# Sus scrofa ARAP1 – ArfGAP with RhoGAP domain, ankyrin repeat and PH domain 1

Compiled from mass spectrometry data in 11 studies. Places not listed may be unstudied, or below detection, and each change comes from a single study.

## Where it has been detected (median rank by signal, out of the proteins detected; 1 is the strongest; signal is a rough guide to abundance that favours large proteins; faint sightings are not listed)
  lung; no. 1000 of 6100 (1 study)
  airway leukocytes; no. 1500 of 2400 (1 study)
  lung lower lobe; no. 1700 of 3200 (1 study)
  lung upper lobe; no. 1700 of 2900 (1 study)
  lung; no. 2200 of 4600 (1 study)
  proximal colon; no. 1900 of 3500 (1 study)
  peripheral blood mononuclear cells; no. 1800 of 2800 (1 study)
  pancreatic ductal organoids; no. 3200 of 8300 (1 study)
  pancreas; no. 3000 of 6900 (1 study)
  endometrium; no. 2600 of 5100 (1 study)
  cecum; no. 2300 of 3500 (1 study)
  anterior pituitary cells; no. 3600 of 6400 (1 study)

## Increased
  Duchenne muscular dystrophy model (DMD exon 52 deletion) vs wild type [skeletal muscle (tibialis cranialis) of 3.5-month-old pigs]: 1.8x (n=3)

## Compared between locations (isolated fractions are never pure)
  jejunum vs proximal colon [gastrointestinal mucus of adult pig]: 1.4x lower (n=3)